# Protein changes in human cerebral organoids at day 70 compared with day 0 stem cells (rows 1–365 of 2191)

Cerebral organoids derived from human pluripotent stem cells develop neural progenitors and neurons over weeks to months. This comparison sets day 70 organoids against the undifferentiated day 0 starting cells, measured in whole lysates by isobaric (TMT) labelling.

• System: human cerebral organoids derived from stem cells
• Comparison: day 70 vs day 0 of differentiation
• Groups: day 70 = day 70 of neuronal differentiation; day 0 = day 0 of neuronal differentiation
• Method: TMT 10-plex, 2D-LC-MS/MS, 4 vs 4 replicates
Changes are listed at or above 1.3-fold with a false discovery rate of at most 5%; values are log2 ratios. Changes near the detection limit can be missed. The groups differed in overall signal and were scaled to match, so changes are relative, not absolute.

Of 4735 proteins compared, 1089 were higher and 1102 lower in “day 70” than in “day 0”.

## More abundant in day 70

| gene name | protein | log2 ratio |
| --- | --- | --- |
| BASP1 | Brain acid soluble protein 1 | +3.3 |
| GAP43 | Neuromodulin | +3.3 |
| MARCKS | Myristoylated alanine-rich C-kinase substrate | +3.0 |
| FANCD2 | Fanconi anemia group D2 protein | +2.8 |
| DES | Desmin | +2.7 |
| PRRT2 | Proline-rich transmembrane protein 2 | +2.6 |
| PLPPR3 | Phospholipid phosphatase-related protein type 3 | +2.5 |
| MARCKSL1 | MARCKS-related protein | +2.5 |
| THSD7A | Thrombospondin type-1 domain-containing protein 7A | +2.4 |
| TMSB10 | Thymosin beta-10 | +2.4 |
| DCX | Neuronal migration protein doublecortin | +2.4 |
| HPCAL1/HPCA | Hippocalcin-like protein 1 | +2.3 |
| INA | Alpha-internexin | +2.2 |
| CPLX2 | Complexin-2 | +2.2 |
| CRMP1 | Dihydropyrimidinase-related protein 1 | +2.2 |
| ACTL6B | Actin-like protein 6B | +2.2 |
| SNAP91 | Clathrin coat assembly protein AP180 | +2.2 |
| TMEM35A | Novel acetylcholine receptor chaperone | +2.2 |
| VIM | Vimentin | +2.1 |
| ENO2 | Gamma-enolase | +2.1 |
| TMSB15B/TMSB15A | Thymosin beta-15B | +2.1 |
| RUFY3 | Protein RUFY3 | +2.1 |
| EVL | Ena/VASP-like protein | +2.1 |
| PCSK1N | ProSAAS | +2.0 |
| PGM5 | Phosphoglucomutase-like protein 5 | +2.0 |
| PHYHIPL | Phytanoyl-CoA hydroxylase-interacting protein-like | +2.0 |
| GPM6A | Neuronal membrane glycoprotein M6-a | +2.0 |
| LY6H | Lymphocyte antigen 6H | +2.0 |
| NCAM1 | Neural cell adhesion molecule 1 | +2.0 |
| SCG2 | Secretogranin-2 | +1.9 |
| TUBB3 | Tubulin beta-3 chain | +1.9 |
| SULT4A1 | Sulfotransferase 4A1 | +1.9 |
| VPS26B | Vacuolar protein sorting-associated protein 26B | +1.9 |
| STMN2 | Stathmin-2 | +1.9 |
| HIP1R | Huntingtin-interacting protein 1-related protein | +1.9 |
| MAPT | Microtubule-associated protein tau | +1.9 |
| MIEN1 | Migration and invasion enhancer 1 | +1.9 |
| GDI1 | Rab GDP dissociation inhibitor alpha | +1.9 |
| AMER2 | APC membrane recruitment protein 2 | +1.8 |
| CADM3 | Cell adhesion molecule 3 | +1.8 |
| JPT1 | Jupiter microtubule associated homolog 1 | +1.8 |
| STMN1 | Stathmin | +1.8 |
| DLGAP4 | Disks large-associated protein 4 | +1.8 |
| CRIP2 | Cysteine-rich protein 2 | +1.8 |
| STX12 | Syntaxin-12 | +1.8 |
| SEPTIN3 | Neuronal-specific septin-3 | +1.8 |
| CHMP6 | Charged multivesicular body protein 6 | +1.8 |
| YWHAG | 14-3-3 protein gamma | +1.8 |
| KCTD12 | BTB/POZ domain-containing protein KCTD12 | +1.8 |
| NTM | Neurotrimin | +1.8 |
| CRABP1 | Cellular retinoic acid-binding protein 1 | +1.7 |
| MTCL3 | Microtubule cross-linking factor 3 | +1.7 |
| RAPGEF5 | Rap guanine nucleotide exchange factor 5 | +1.7 |
| STX1B | Syntaxin-1B | +1.7 |
| DNAJC6 | Auxilin | +1.7 |
| CLTB | Clathrin light chain B | +1.7 |
| SHROOM2 | Protein Shroom2 | +1.7 |
| RUFY2 | RUN and FYVE domain-containing protein 2 | +1.7 |
| MAP1LC3B/MAP1LC3B2 | Microtubule-associated protein 1 light chain 3 beta | +1.7 |
| ALDH1A1 | Aldehyde dehydrogenase 1A1 | +1.6 |
| PEA15 | Astrocytic phosphoprotein PEA-15 | +1.6 |
| DNM1 | Dynamin-1 | +1.6 |
| PRDX2 | Peroxiredoxin-2 | +1.6 |
| PAK3 | Serine/threonine-protein kinase PAK 3 | +1.6 |
| RTN4R | Reticulon-4 receptor | +1.6 |
| EEF1A2 | Elongation factor 1-alpha 2 | +1.6 |
| RUNDC3A | RUN domain-containing protein 3A | +1.6 |
| PLP1 | Myelin proteolipid protein | +1.6 |
| ADGRG1 | Adhesion G-protein coupled receptor G1 | +1.6 |
| YWHAQ | 14-3-3 protein theta | +1.6 |
| YWHAE | 14-3-3 protein epsilon | +1.5 |
| DPYSL5 | Dihydropyrimidinase-related protein 5 | +1.5 |
| DPYSL3 | Dihydropyrimidinase-related protein 3 | +1.5 |
| RAB3C | Ras-related protein Rab-3C | +1.5 |
| NRCAM | Neuronal cell adhesion molecule | +1.5 |
| ITGB8 | Integrin beta-8 | +1.5 |
| TMSB4X | Thymosin beta-4 | +1.5 |
| GNG2 | Guanine nucleotide-binding protein G(I)/G(S)/G(O) subunit gamma-2 | +1.5 |
| TSC22D1 | TSC22 domain family protein 1 | +1.5 |
| GFRA1 | GDNF family receptor alpha-1 | +1.5 |
| FABP7 | Fatty acid-binding protein, brain | +1.5 |
| ADAMTS3 | A disintegrin and metalloproteinase with thrombospondin motifs 3 | +1.5 |
| NCALD | Neurocalcin-delta | +1.5 |
| DCLK2 | Serine/threonine-protein kinase DCLK2 | +1.5 |
| LIMCH1 | LIM and calponin homology domains-containing protein 1 | +1.5 |
| WNT7A | Protein Wnt-7a | +1.5 |
| NES | Nestin | +1.5 |
| TUBB2A | Tubulin beta-2A chain | +1.5 |
| SIAE | Sialate O-acetylesterase | +1.5 |
| GNAO1 | Guanine nucleotide-binding protein G(o) subunit alpha | +1.5 |
| PRPH | Peripherin | +1.5 |
| GSTA4 | Glutathione S-transferase A4 | +1.5 |
| PRKACB | cAMP-dependent protein kinase catalytic subunit beta | +1.5 |
| NOVA2 | RNA-binding protein Nova-2 | +1.5 |
| TUBA1A/TUBA3D/TUBA3C/… | Tubulin alpha-1A chain | +1.5 |
| CNRIP1 | CB1 cannabinoid receptor-interacting protein 1 | +1.5 |
| SCN3B | Sodium channel regulatory subunit beta-3 | +1.5 |
| DDAH2 | Putative hydrolase DDAH2 | +1.5 |
| TARS3 | Threonine--tRNA ligase 2, cytoplasmic | +1.5 |
| LSAMP | Limbic system-associated membrane protein | +1.5 |
| MTPN | Myotrophin | +1.5 |
| PODXL2 | Podocalyxin-like protein 2 | +1.5 |
| SCRN1 | Secernin-1 | +1.4 |
| ACYP1 | Acylphosphatase-1 | +1.4 |
| NEFM | Neurofilament medium polypeptide | +1.4 |
| GPM6B | Glycoprotein M6B | +1.4 |
| ISLR2 | Immunoglobulin superfamily containing leucine-rich repeat protein 2 | +1.4 |
| VAMP2 | Vesicle-associated membrane protein 2 | +1.4 |
| PDE1B | Dual specificity calcium/calmodulin-dependent 3',5'-cyclic nucleotide phosphodiesterase 1B | +1.4 |
| MAP2 | Microtubule-associated protein 2 | +1.4 |
| DPYSL2 | Dihydropyrimidinase-related protein 2 | +1.4 |
| NDRG4 | Protein NDRG4 | +1.4 |
| MAP6 | Microtubule-associated protein 6 | +1.4 |
| SLC17A6 | Vesicular glutamate transporter 2 | +1.4 |
| TPPP3 | Tubulin polymerization-promoting protein family member 3 | +1.4 |
| NCS1 | Neuronal calcium sensor 1 | +1.4 |
| AK1 | Adenylate kinase isoenzyme 1 | +1.4 |
| DMXL2 | DmX-like protein 2 | +1.4 |
| POTEE/POTEF | POTE ankyrin domain family member E | +1.4 |
| CALM3/CALM2/CALM1 | Calmodulin-3 | +1.4 |
| DIP2C | Disco-interacting protein 2 homolog C | +1.4 |
| SEPTIN5 | Septin-5 | +1.4 |
| PFDN4 | Prefoldin subunit 4 | +1.4 |
| TUBB4A | Tubulin beta-4A chain | +1.4 |
| SCAMP5 | Secretory carrier-associated membrane protein 5 | +1.4 |
| CAMK2D | Calcium/calmodulin-dependent protein kinase type II subunit delta | +1.4 |
| PARK7 | Parkinson disease protein 7 | +1.4 |
| ST8SIA2 | Alpha-2,8-sialyltransferase 8B | +1.4 |
| TAGLN3 | Transgelin-3 | +1.3 |
| DPYSL4 | Dihydropyrimidinase-related protein 4 | +1.3 |
| ATOX1 | Copper transport protein ATOX1 | +1.3 |
| SLC25A46 | Mitochondrial outer membrane protein SLC25A46 | +1.3 |
| CELF4 | CUGBP Elav-like family member 4 | +1.3 |
| SH3GL2 | Endophilin-A1 | +1.3 |
| C11orf54 | Ester hydrolase C11orf54 | +1.3 |
| PHPT1 | 14 kDa phosphohistidine phosphatase | +1.3 |
| NRXN2 | Neurexin-2 | +1.3 |
| MRAS | Ras-related protein M-Ras | +1.3 |
| MEAK7 | MTOR-associated protein MEAK7 | +1.3 |
| STX7 | Syntaxin-7 | +1.3 |
| TMEFF1 | Tomoregulin-1 | +1.3 |
| SRR | Serine racemase | +1.3 |
| PKD1 | Polycystin-1 | +1.3 |
| CLU | Clusterin | +1.3 |
| ABAT | 4-aminobutyrate aminotransferase, mitochondrial | +1.3 |
| GLRX | Glutaredoxin-1 | +1.3 |
| PRSS23 | Serine protease 23 | +1.3 |
| FN3KRP | Ketosamine-3-kinase | +1.3 |
| EPM2AIP1 | EPM2A-interacting protein 1 | +1.3 |
| CKB | Creatine kinase B-type | +1.3 |
| DIRAS2 | GTP-binding protein Di-Ras2 | +1.3 |
| RTN1 | Reticulon-1 | +1.3 |
| YWHAZ | 14-3-3 protein zeta/delta | +1.3 |
| OPCML | Opioid-binding protein/cell adhesion molecule | +1.3 |
| UCHL1 | Ubiquitin carboxyl-terminal hydrolase isozyme L1 | +1.3 |
| IGSF3 | Immunoglobulin superfamily member 3 | +1.3 |
| TPPP | Tubulin polymerization-promoting protein | +1.3 |
| SPOCK2 | Testican-2 | +1.3 |
| GNAS | Guanine nucleotide-binding protein G(s) subunit alpha isoforms XLas | +1.3 |
| AMPH | Amphiphysin | +1.3 |
| NEGR1 | Neuronal growth regulator 1 | +1.3 |
| CNTN1 | Contactin-1 | +1.3 |
| FSD1L | FSD1-like protein | +1.3 |
| GNB1 | Guanine nucleotide-binding protein G(I)/G(S)/G(T) subunit beta-1 | +1.3 |
| GNS | N-acetylglucosamine-6-sulfatase | +1.3 |
| SEPTIN11 | Septin-11 | +1.3 |
| WASF1 | Actin-binding protein WASF1 | +1.3 |
| PAFAH1B3 | Platelet-activating factor acetylhydrolase IB subunit alpha1 | +1.3 |
| FGFBP3 | Fibroblast growth factor-binding protein 3 | +1.3 |
| ARHGDIA | Rho GDP-dissociation inhibitor 1 | +1.3 |
| GNAI2 | Guanine nucleotide-binding protein G(i) subunit alpha-2 | +1.3 |
| DYNLL2 | Dynein light chain 2, cytoplasmic | +1.3 |
| CAND1 | Cullin-associated NEDD8-dissociated protein 1 | +1.3 |
| ARL6IP5 | PRA1 family protein 3 | +1.3 |
| SLC32A1 | Vesicular inhibitory amino acid transporter | +1.3 |
| TRIM9 | E3 ubiquitin-protein ligase TRIM9 | +1.3 |
| FGF13 | Fibroblast growth factor 13 | +1.2 |
| ATRIP | ATR-interacting protein | +1.2 |
| SNAP25 | Synaptosomal-associated protein 25 | +1.2 |
| WNT3 | Proto-oncogene Wnt-3 | +1.2 |
| PLCB1 | 1-phosphatidylinositol 4,5-bisphosphate phosphodiesterase beta-1 | +1.2 |
| TENM2 | Teneurin-2 | +1.2 |
| MAGI3 | Membrane-associated guanylate kinase, WW and PDZ domain-containing protein 3 | +1.2 |

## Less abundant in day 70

| gene | name | log2 ratio |
| --- | --- | --- |
| L1TD1 | LINE-1 type transposase domain-containing protein 1 | -3.5 |
| EPCAM | Epithelial cell adhesion molecule | -3.4 |
| PODXL | Podocalyxin | -3.3 |
| DDX55 | ATP-dependent RNA helicase DDX55 | -3.0 |
| DPPA4 | Developmental pluripotency-associated protein 4 | -3.0 |
| CGN | Cingulin | -2.9 |
| LIN28A | Protein lin-28 homolog A | -2.8 |
| ARID3B/ARID3A | AT-rich interactive domain-containing protein 3B | -2.7 |
| RBPMS | RNA-binding protein with multiple splicing | -2.7 |
| KRT8 | Keratin, type II cytoskeletal 8 | -2.7 |
| CYP2S1 | Cytochrome P450 2S1 | -2.6 |
| GJA1 | Gap junction alpha-1 protein | -2.6 |
| SMPDL3B | Acid sphingomyelinase-like phosphodiesterase 3b | -2.6 |
| RBPMS2 | RNA-binding protein with multiple splicing 2 | -2.6 |
| AASS | Alpha-aminoadipic semialdehyde synthase, mitochondrial | -2.5 |
| APOE | Apolipoprotein E | -2.5 |
| TJP2 | Tight junction protein 2 | -2.5 |
| F11R | Junctional adhesion molecule A | -2.5 |
| PDLIM1 | PDZ and LIM domain protein 1 | -2.4 |
| KRT18 | Keratin, type I cytoskeletal 18 | -2.4 |
| SLC2A3/SLC2A14 | Solute carrier family 2, facilitated glucose transporter member 3 | -2.4 |
| CDCA7L | Cell division cycle-associated 7-like protein | -2.3 |
| ABRACL | Costars family protein ABRACL | -2.3 |
| MAN2A1 | Alpha-mannosidase 2 | -2.2 |
| TRIM71 | E3 ubiquitin-protein ligase TRIM71 | -2.2 |
| DNMT3B | DNA (cytosine-5)-methyltransferase 3B | -2.1 |
| NOP16 | Nucleolar protein 16 | -2.1 |
| KPNA2 | Importin subunit alpha-1 | -2.1 |
| HMGA1 | High mobility group protein HMG-I/HMG-Y | -2.1 |
| PLIN2 | Perilipin-2 | -2.0 |
| SLC25A21 | Mitochondrial 2-oxodicarboxylate carrier | -2.0 |
| FABP1 | Fatty acid-binding protein, liver | -2.0 |
| SERPINB9 | Serpin B9 | -2.0 |
| SNAP23 | Synaptosomal-associated protein 23 | -2.0 |
| HELLS | Lymphoid-specific helicase | -2.0 |
| CKAP2 | Cytoskeleton-associated protein 2 | -2.0 |
| OCIAD2 | OCIA domain-containing protein 2 | -2.0 |
| PLK1 | Serine/threonine-protein kinase PLK1 | -2.0 |
| NOP53 | Ribosome biogenesis protein NOP53 | -1.9 |
| POPDC2 | Popeye domain-containing protein 2 | -1.9 |
| KRT19 | Keratin, type I cytoskeletal 19 | -1.9 |
| SALL4 | Sal-like protein 4 | -1.9 |
| DDX28 | Probable ATP-dependent RNA helicase DDX28 | -1.9 |
| TAGLN | Transgelin | -1.9 |
| AURKB | Aurora kinase B | -1.8 |
| MDN1 | Midasin | -1.8 |
| SLC16A1 | Monocarboxylate transporter 1 | -1.8 |
| MTHFD2 | Bifunctional methylenetetrahydrofolate dehydrogenase/cyclohydrolase, mitochondrial | -1.7 |
| LGMN | Legumain | -1.7 |
| DSP | Desmoplakin | -1.7 |
| CDH1 | Cadherin-1 | -1.7 |
| DDX21 | Nucleolar RNA helicase 2 | -1.7 |
| RRP1 | Ribosomal RNA processing protein 1 homolog A | -1.7 |
| UTP18 | U3 small nucleolar RNA-associated protein 18 homolog | -1.7 |
| RPF2 | Ribosome production factor 2 homolog | -1.7 |
| CEBPZ | CCAAT/enhancer-binding protein zeta | -1.7 |
| GTPBP10 | GTP-binding protein 10 | -1.7 |
| NHERF1 | Na(+)/H(+) exchange regulatory cofactor NHE-RF1 | -1.7 |
| CHAF1B | Chromatin assembly factor 1 subunit B | -1.7 |
| PPIF | Peptidyl-prolyl cis-trans isomerase F, mitochondrial | -1.6 |
| MFGE8 | Lactadherin | -1.6 |
| HLA-A | HLA class I histocompatibility antigen, A alpha chain | -1.6 |
| RALGAPA1 | Ral GTPase-activating protein subunit alpha-1 | -1.6 |
| RCL1 | RNA 3'-terminal phosphate cyclase-like protein | -1.6 |
| SLC1A5 | Neutral amino acid transporter B(0) | -1.6 |
| GALNT7 | N-acetylgalactosaminyltransferase 7 | -1.6 |
| RIF1 | Telomere-associated protein RIF1 | -1.6 |
| PUM3 | Pumilio homolog 3 | -1.6 |
| MCM3 | DNA replication licensing factor MCM3 | -1.6 |
| SLC39A14 | Metal cation symporter ZIP14 | -1.6 |
| KIF2C | Kinesin-like protein KIF2C | -1.6 |
| NACC1 | Nucleus accumbens-associated protein 1 | -1.6 |
| NUP37 | Nucleoporin Nup37 | -1.6 |
| SQSTM1 | Sequestosome-1 | -1.6 |
| NASP | Nuclear autoantigenic sperm protein | -1.6 |
| TUBA4A | Tubulin alpha-4A chain | -1.6 |
| GPX8 | Probable glutathione peroxidase 8 | -1.6 |
| NOC4L | Nucleolar complex protein 4 homolog | -1.6 |
| TTK | Dual specificity protein kinase TTK | -1.6 |
| MRS2 | Magnesium transporter MRS2 homolog, mitochondrial | -1.6 |
| NOP2 | 28S rRNA (cytosine(4447)-C(5))-methyltransferase | -1.6 |
| LAMC1 | Laminin subunit gamma-1 | -1.5 |
| FADS2 | Acyl-CoA 6-desaturase | -1.5 |
| H1-1 | Histone H1.1 | -1.5 |
| ALPL | Alkaline phosphatase, tissue-nonspecific isozyme | -1.5 |
| WDR43 | WD repeat-containing protein 43 | -1.5 |
| NUP42 | Nucleoporin NUP42 | -1.5 |
| FGF2 | Fibroblast growth factor 2 | -1.5 |
| GNL2 | Nucleolar GTP-binding protein 2 | -1.5 |
| IGF2BP3 | Insulin-like growth factor 2 mRNA-binding protein 3 | -1.5 |
| RAB34 | Ras-related protein Rab-34 | -1.5 |
| TOE1 | Target of EGR1 protein 1 | -1.5 |
| TTF2 | Transcription termination factor 2 | -1.5 |
| DNMT3A | DNA (cytosine-5)-methyltransferase 3A | -1.5 |
| UBE2S | Ubiquitin-conjugating enzyme E2 S | -1.4 |
| FTSJ3 | pre-rRNA 2'-O-ribose RNA methyltransferase FTSJ3 | -1.4 |
| APOBEC3B | DNA dC->dU-editing enzyme APOBEC-3B | -1.4 |
| STK26 | Serine/threonine-protein kinase 26 | -1.4 |
| MCM4 | DNA replication licensing factor MCM4 | -1.4 |
| SERPINH1 | Serpin H1 | -1.4 |
| ARG2 | Arginase-2, mitochondrial | -1.4 |
| BAG2 | BAG family molecular chaperone regulator 2 | -1.4 |
| NOB1 | RNA-binding protein NOB1 | -1.4 |
| NME4 | Nucleoside diphosphate kinase, mitochondrial | -1.4 |
| GNL3 | Guanine nucleotide-binding protein-like 3 | -1.4 |
| UTP4 | U3 small nucleolar RNA-associated protein 4 homolog | -1.4 |
| PUS1 | Pseudouridylate synthase 1 homolog | -1.4 |
| H1-3 | Histone H1.3 | -1.4 |
| NIFK | MKI67 FHA domain-interacting nucleolar phosphoprotein | -1.4 |
| RRS1 | Ribosome biogenesis regulatory protein homolog | -1.4 |
| TPM1 | Tropomyosin alpha-1 chain | -1.4 |
| MTFP1 | Mitochondrial fission process protein 1 | -1.4 |
| WDR3 | WD repeat-containing protein 3 | -1.4 |
| UTP20 | Small subunit processome component 20 homolog | -1.4 |
| UGP2 | UTP--glucose-1-phosphate uridylyltransferase | -1.4 |
| PIK3C2A | Phosphatidylinositol 4-phosphate 3-kinase C2 domain-containing subunit alpha | -1.4 |
| IGSF1 | Immunoglobulin superfamily member 1 | -1.4 |
| MRPL14 | Large ribosomal subunit protein uL14m | -1.4 |
| RPL35 | Large ribosomal subunit protein uL29 | -1.4 |
| SCO1 | Protein SCO1 homolog, mitochondrial | -1.4 |
| COX5A | Cytochrome c oxidase subunit 5A, mitochondrial | -1.4 |
| MCM5 | DNA replication licensing factor MCM5 | -1.4 |
| LSR | Lipolysis-stimulated lipoprotein receptor | -1.4 |
| SSR4 | Translocon-associated protein subunit delta | -1.4 |
| IMP4 | U3 small nucleolar ribonucleoprotein protein IMP4 | -1.3 |
| SPART | Spartin | -1.3 |
| UTP14A | U3 small nucleolar RNA-associated protein 14 homolog A | -1.3 |
| TIMM8B | Mitochondrial import inner membrane translocase subunit Tim8 B | -1.3 |
| NGDN | Neuroguidin | -1.3 |
| SMARCC1 | SWI/SNF complex subunit SMARCC1 | -1.3 |
| S100A11 | Protein S100-A11 | -1.3 |
| UTP15 | U3 small nucleolar RNA-associated protein 15 homolog | -1.3 |
| SUV39H1 | Histone-lysine N-methyltransferase SUV39H1 | -1.3 |
| KIF11 | Kinesin-like protein KIF11 | -1.3 |
| PARN | Poly(A)-specific ribonuclease PARN | -1.3 |
| P3H4 | Endoplasmic reticulum protein SC65 | -1.3 |
| RRP15 | RRP15-like protein | -1.3 |
| NOL11 | Nucleolar protein 11 | -1.3 |
| TRAP1 | Heat shock protein 75 kDa, mitochondrial | -1.3 |
| MKI67 | Proliferation marker protein Ki-67 | -1.3 |
| MOB4 | MOB-like protein phocein | -1.3 |
| RSL1D1 | Ribosomal L1 domain-containing protein 1 | -1.3 |
| CECR2 | Chromatin remodeling regulator CECR2 | -1.3 |
| SEH1L | Nucleoporin SEH1 | -1.3 |
| POLR1B | DNA-directed RNA polymerase I subunit RPA2 | -1.3 |
| EPHX1 | Epoxide hydrolase 1 | -1.3 |
| MRPS9 | Small ribosomal subunit protein uS9m | -1.3 |
| MRPL28 | Large ribosomal subunit protein bL28m | -1.3 |
| PUS7 | Pseudouridylate synthase 7 homolog | -1.3 |
| APRT | Adenine phosphoribosyltransferase | -1.3 |
| MRPL53 | Large ribosomal subunit protein mL53 | -1.3 |
| TOP2A | DNA topoisomerase 2-alpha | -1.3 |
| NPM1 | Nucleophosmin | -1.3 |
| COX7A2 | Cytochrome c oxidase subunit 7A2, mitochondrial | -1.3 |
| SYPL1 | Synaptophysin-like protein 1 | -1.3 |
| RPL29 | Large ribosomal subunit protein eL29 | -1.3 |
| BYSL | Bystin | -1.3 |
| DDX10 | Probable ATP-dependent RNA helicase DDX10 | -1.3 |
| NCAPH | Condensin complex subunit 2 | -1.3 |
| PES1 | Pescadillo homolog | -1.3 |
| PWP2 | Periodic tryptophan protein 2 homolog | -1.3 |
| CNN2 | Calponin-2 | -1.3 |
| MRPS33 | Small ribosomal subunit protein mS33 | -1.3 |
| DDX18 | ATP-dependent RNA helicase DDX18 | -1.3 |
| HSPE1 | 10 kDa heat shock protein, mitochondrial | -1.2 |
| FAR1 | Fatty acyl-CoA reductase 1 | -1.2 |
| SLIRP | SRA stem-loop-interacting RNA-binding protein, mitochondrial | -1.2 |
| OAT | Ornithine aminotransferase, mitochondrial | -1.2 |
| MRPS30 | Large ribosomal subunit protein mL65 | -1.2 |
| PRIM1 | DNA primase small subunit | -1.2 |
| ALG6 | Dolichyl pyrophosphate Man9GlcNAc2 alpha-1,3-glucosyltransferase | -1.2 |
| RPL8 | Large ribosomal subunit protein uL2 | -1.2 |
| DDX27 | Probable ATP-dependent RNA helicase DDX27 | -1.2 |
| WDR12 | Ribosome biogenesis protein WDR12 | -1.2 |
| SALL2 | Sal-like protein 2 | -1.2 |
| SELENOI | Ethanolaminephosphotransferase 1 | -1.2 |
| MCM6 | DNA replication licensing factor MCM6 | -1.2 |
| KIF23 | Kinesin-like protein KIF23 | -1.2 |
| SPINT2 | Kunitz-type protease inhibitor 2 | -1.2 |
| FANCI | Fanconi anemia group I protein | -1.2 |
| SELENON | Selenoprotein N | -1.2 |
| FASTKD2 | FAST kinase domain-containing protein 2, mitochondrial | -1.2 |

Neuronal growth-cone and synaptic proteins such as GAP43, BASP1, doublecortin, CRMP1, complexin-2, AP180 (SNAP91), NCAM1 and gamma-enolase are among the largest increases. Stem-cell proteins including L1TD1, LIN28A, DPPA4 and DNMT3B, along with proliferation and ribosome-biogenesis proteins, decrease. Desmin rises as well, indicating some non-neural cells within the organoids. The four replicates per group are two technical runs of each of two biological replicates.